**KHSRP KH-type splicing regulatory protein, Chlorocebus sabaeus**

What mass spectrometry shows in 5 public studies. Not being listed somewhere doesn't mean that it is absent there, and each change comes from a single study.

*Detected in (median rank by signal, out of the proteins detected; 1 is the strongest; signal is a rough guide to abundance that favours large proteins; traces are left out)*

Vero E6 cells (Chlorocebus sabaeus with Severe acute respiratory syndrome coronavirus 2): no. 260 of 4300 (4 studies, 180 to 340)
COS-7 cells: no. 480 of 7900 (1 study)
Vero E6 cells: no. 460 of 5100 (2 studies, 320 to 600)